# Plasma metabolites two hours after polytrauma and hemorrhagic shock versus sham in pigs

Pigs given blast brain trauma, bilateral open femur fractures and severe hemorrhagic shock were compared with sham-operated pigs. Plasma was collected two hours after the end of the shock phase and profiled by negative-mode LC-MS.

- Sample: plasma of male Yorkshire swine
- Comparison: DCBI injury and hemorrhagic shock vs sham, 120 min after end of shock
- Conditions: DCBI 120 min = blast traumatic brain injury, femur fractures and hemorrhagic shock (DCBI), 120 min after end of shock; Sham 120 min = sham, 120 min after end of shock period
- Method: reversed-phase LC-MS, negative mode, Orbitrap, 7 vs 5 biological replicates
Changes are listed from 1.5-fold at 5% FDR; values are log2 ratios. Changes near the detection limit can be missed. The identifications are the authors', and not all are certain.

Of 26 compounds compared, 8 were higher and 2 lower in “DCBI 120 min” than in “Sham 120 min”.

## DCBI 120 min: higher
- 6-Phosphogluconic acid [+2.7]
- Allantoin [+2.3]
- Lactic acid [+1.7]
- Itaconic acid [+1.2]
- Dehydroascorbic acid [+1.2]
- Arabitol [+1.0]
- Succinic acid [+1.0]
- Glyceraldehyde 3-phosphate or Dihydroxyacetone phosphate [+0.9]

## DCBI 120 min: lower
- Docosapentaenoic acid [-1.0]
- Docosahexaenoic acid [-1.0]

At this point lactate and succinate remain raised, and oxidative stress markers such as allantoin and dehydroascorbate increase. The omega-3 fatty acids docosahexaenoate and docosapentaenoate are lower in the injured animals.